Cytochrome c oxidase assembly factor 6 (COA6) in Gallus gallus

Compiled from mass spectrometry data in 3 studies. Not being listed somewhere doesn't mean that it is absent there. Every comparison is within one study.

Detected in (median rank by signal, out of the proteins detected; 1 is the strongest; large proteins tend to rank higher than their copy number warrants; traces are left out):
• liver: #1500 of 5300 (1 study)
• DT40 cells: #3400 of 6100 (1 study)
• brain: #4100 of 6300 (1 study)